Carnosine dipeptidase 1 (CNDP1) in Canis lupus [A0A5F4D5F6]

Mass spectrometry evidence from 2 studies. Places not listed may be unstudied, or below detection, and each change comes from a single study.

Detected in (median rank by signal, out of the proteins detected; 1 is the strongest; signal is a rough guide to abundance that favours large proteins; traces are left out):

- cerebrospinal fluid	#290 of 1000 (1 study)

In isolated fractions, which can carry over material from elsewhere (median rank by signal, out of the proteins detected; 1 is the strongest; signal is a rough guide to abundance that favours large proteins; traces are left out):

- duodenum, mucus	#370 of 3300 (1 study)
- jejunum, mucus	#450 of 3500 (1 study)
- cerebrospinal fluid, SEC fraction 5	#320 of 1200 (1 study)
- cerebrospinal fluid, depleted of abundant proteins	#320 of 1100 (1 study)
- ileum, mucus	#760 of 3100 (1 study)

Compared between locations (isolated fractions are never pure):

- SEC fraction 3 (EV-enriched) vs intact CSF [pooled cerebrospinal fluid from dogs]: 7.6x lower (n=3)
- SEC fraction 3 vs SEC fraction 5 [pooled cerebrospinal fluid from dogs]: 5.8x lower (n=3)